# Anti-AGT co-immunoprecipitation from human HEK293 cells expressing the minor allele of alanine:glyoxylate aminotransferase, compared with untransfected cells

Alanine:glyoxylate aminotransferase (AGT, gene AGXT) is a liver peroxisomal enzyme that converts glyoxylate to glycine, and inherited defects in it cause primary hyperoxaluria type 1. A common minor allele carries amino-acid substitutions, including P11L, that weaken the enzyme and create a weak mitochondrial targeting signal. Here the minor-allele form was expressed in HEK293 cells and pulled down with an anti-AGT antibody. Untransfected HEK293 cells, which do not express AGT, went through the same immunoprecipitation to define background binding.

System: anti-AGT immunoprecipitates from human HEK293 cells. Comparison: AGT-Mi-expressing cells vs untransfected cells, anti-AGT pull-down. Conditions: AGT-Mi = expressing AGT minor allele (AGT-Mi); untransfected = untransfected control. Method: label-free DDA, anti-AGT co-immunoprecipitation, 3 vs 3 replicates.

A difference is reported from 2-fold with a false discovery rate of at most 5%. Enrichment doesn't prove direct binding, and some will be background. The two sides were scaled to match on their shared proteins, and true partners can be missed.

Of 2785 proteins tested, 71 were enriched.

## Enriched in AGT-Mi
AGXT, Alanine--glyoxylate aminotransferase; 220-fold, 3/3 agree, q=0.0004
PTPN1, Tyrosine-protein phosphatase non-receptor type 1; 11-fold, 3/3 agree, q=0.01
MTX3, Metaxin-3; 8.5-fold, 3/3 agree, q=0.01
LANCL2, LanC-like protein 2; 6.6-fold, 3/3 agree, q=0.03
STAT1, Signal transducer and activator of transcription 1-alpha/beta; 6-fold, 3/3 agree, q=0.03
CEBPZOS, Protein CEBPZOS; 5.9-fold, 3/3 agree, q=0.004
SLC27A4, Long-chain fatty acid transport protein 4; 5.4-fold, 2/2 agree, q=0.03
COA1, Cytochrome c oxidase assembly factor 1 homolog; 5.4-fold, 3/3 agree, q=0.03
GMFB, Glia maturation factor beta; 4.6-fold, 2/2 agree, q=0.03
LTA4H, Leukotriene A-4 hydrolase; 4.5-fold, 3/3 agree, q=0.04
SRR, Serine racemase; 4.5-fold, 3/3 agree, q=0.01
STK39, STE20/SPS1-related proline-alanine-rich protein kinase; 4.3-fold, 3/3 agree, q=0.01
CMPK1, UMP-CMP kinase; 4.2-fold, 3/3 agree, q=0.04
FBXO21, F-box only protein 21; 3.9-fold, 3/3 agree, q=0.05
SMAD5/SMAD1, Mothers against decapentaplegic homolog 5; 3.8-fold, 3/3 agree, q=0.03
HSD17B11, Estradiol 17-beta-dehydrogenase 11; 3.5-fold, 2/2 agree, q=0.05
FBXO22, F-box only protein 22; 3.5-fold, 3/3 agree, q=0.03
LYPLAL1, Lysophospholipase-like protein 1; 3.5-fold, 3/3 agree, q=0.02
GAN, Gigaxonin; 3.3-fold, 3/3 agree, q=0.04
MANF, Mesencephalic astrocyte-derived neurotrophic factor; 3.3-fold, 3/3 agree, q=0.05
MPI, Mannose-6-phosphate isomerase; 3.3-fold, 3/3 agree, q=0.04
ABRACL, Costars family protein ABRACL; 3.3-fold, 3/3 agree, q=0.05
RWDD2A, RWD domain-containing protein 2A; 3.3-fold, 3/3 agree, q=0.04
PCMTD2, Protein-L-isoaspartate O-methyltransferase domain-containing protein 2; 3.2-fold, 3/3 agree, q=0.02
ANXA6, Annexin A6; 3.2-fold, 3/3 agree, q=0.04
SMIM26, Small integral membrane protein 26; 3.1-fold, 3/3 agree, q=0.03
PPT1, Palmitoyl-protein thioesterase 1; 3.1-fold, 3/3 agree, q=0.04
ABHD14B, Putative protein-lysine deacylase ABHD14B; 3-fold, 3/3 agree, q=0.02
CISD2, CDGSH iron-sulfur domain-containing protein 2; 3-fold, 3/3 agree, q=0.02
FDXR, NADPH:adrenodoxin oxidoreductase, mitochondrial; 2.9-fold, 2/2 agree, q=0.05
TOMM40, Mitochondrial import receptor subunit TOM40 homolog; 2.9-fold, 3/3 agree, q=0.03
BZW2, eIF5-mimic protein 1; 2.8-fold, 3/3 agree, q=0.03
UBE2H, Ubiquitin-conjugating enzyme E2 H; 2.8-fold, 3/3 agree, q=0.03
COX6C, Cytochrome c oxidase subunit 6C; 2.7-fold, 3/3 agree, q=0.03
PCMT1, Protein-L-isoaspartate(D-aspartate) O-methyltransferase; 2.6-fold, 3/3 agree, q=0.02
HUS1, Checkpoint protein HUS1; 2.6-fold, 3/3 agree, q=0.03
PTGES2, Prostaglandin E synthase 2; 2.6-fold, 3/3 agree, q=0.02
COA7, Cytochrome c oxidase assembly factor 7; 2.6-fold, 3/3 agree, q=0.04
APOL2, Apolipoprotein L2; 2.6-fold, 3/3 agree, q=0.05
TMEM126A, Transmembrane protein 126A; 2.6-fold, 3/3 agree, q=0.02
LANCL1, Glutathione S-transferase LANCL1; 2.5-fold, 3/3 agree, q=0.04
SMIM8, Small integral membrane protein 8; 2.5-fold, 3/3 agree, q=0.05
PLGRKT, Plasminogen receptor (KT); 2.4-fold, 3/3 agree, q=0.04
ERLIN2, Erlin-2; 2.4-fold, 3/3 agree, q=0.04
PA2G4, Proliferation-associated protein 2G4; 2.4-fold, 3/3 agree, q=0.03
COX4I1, Cytochrome c oxidase subunit 4 isoform 1, mitochondrial; 2.3-fold, 3/3 agree, q=0.04
SCPEP1, Retinoid-inducible serine carboxypeptidase; 2.3-fold, 3/3 agree, q=0.03
VMP1, Vacuole membrane protein 1; 2.3-fold, 3/3 agree, q=0.05
RACK1, Small ribosomal subunit protein RACK1; 2.3-fold, 3/3 agree, q=0.03
UMPS, Uridine 5'-monophosphate synthase; 2.3-fold, 3/3 agree, q=0.04
TIMM21, Mitochondrial import inner membrane translocase subunit Tim21; 2.3-fold, 3/3 agree, q=0.05
TIMM29, Mitochondrial import inner membrane translocase subunit Tim29; 2.3-fold, 3/3 agree, q=0.05
CDK4, Cyclin-dependent kinase 4; 2.2-fold, 3/3 agree, q=0.04
SLC25A24, Mitochondrial adenyl nucleotide antiporter SLC25A24; 2.2-fold, 3/3 agree, q=0.04
C4A/C4B, Complement C4-A; 2.2-fold, 3/3 agree, q=0.05
CBR1, Carbonyl reductase [NADPH] 1; 2.2-fold, 3/3 agree, q=0.04
NTPCR, Cancer-related nucleoside-triphosphatase; 2.2-fold, 3/3 agree, q=0.05
TIPRL, TIP41-like protein; 2.2-fold, 3/3 agree, q=0.05
COQ8A, Atypical kinase COQ8A, mitochondrial; 2.2-fold, 3/3 agree, q=0.03
NDUFB6, NADH dehydrogenase [ubiquinone] 1 beta subcomplex subunit 6; 2.2-fold, 3/3 agree, q=0.05
UQCRC2, Cytochrome b-c1 complex subunit 2, mitochondrial; 2.2-fold, 3/3 agree, q=0.03
RPS12, Small ribosomal subunit protein eS12; 2.2-fold, 3/3 agree, q=0.05
OXSR1, Serine/threonine-protein kinase OSR1; 2.1-fold, 3/3 agree, q=0.05
NDUFA4, Cytochrome c oxidase subunit NDUFA4; 2.1-fold, 3/3 agree, q=0.04
SFXN1, Sideroflexin-1; 2.1-fold, 3/3 agree, q=0.04
UQCRQ, Cytochrome b-c1 complex subunit 8; 2.1-fold, 3/3 agree, q=0.04
EEF2, Elongation factor 2; 2.1-fold, 3/3 agree, q=0.03
TIMM44, Mitochondrial import inner membrane translocase subunit TIM44; 2.1-fold, 3/3 agree, q=0.04
SRPRB, Signal recognition particle receptor subunit beta; 2.1-fold, 3/3 agree, q=0.04
NUBP2, Cytosolic Fe-S cluster assembly factor NUBP2; 2-fold, 3/3 agree, q=0.04
SAE1, SUMO-activating enzyme subunit 1; 2-fold, 3/3 agree, q=0.03

The bait itself dominates the enrichment, and several mitochondrial proteins (metaxin-3, COA1, UQCRC2, CISD2, PTGES2) are among the co-purifying proteins, which fits the known partial mitochondrial mistargeting of the minor-allele enzyme. Co-immunoprecipitation cannot tell direct binders from proteins pulled down as part of larger complexes. HEK293 is a kidney-derived line and not the hepatocyte setting where AGT normally acts.